**Isoleucyl-tRNA synthetase (IARS1), Canis lupus**

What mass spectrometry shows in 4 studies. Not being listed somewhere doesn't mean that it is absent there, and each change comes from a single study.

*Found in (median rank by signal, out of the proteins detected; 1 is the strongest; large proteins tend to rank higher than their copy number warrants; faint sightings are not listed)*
- SI-6 cells (Canis lupus familiaris with Influenza A virus); rank 520 of 1300 (1 study)
- MDCK cells (Canis lupus familiaris with Influenza A virus); rank 540 of 1300 (1 study)
- endothelial colony-forming cells; rank 1400 of 7200 (1 study)
- mammary tumor; rank 820 of 2000 (1 study)

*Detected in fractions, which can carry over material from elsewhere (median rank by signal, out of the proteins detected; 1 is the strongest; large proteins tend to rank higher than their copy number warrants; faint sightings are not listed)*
- dog uterine stromal cells, extracellular vesicles; rank 620 of 2200 (1 study)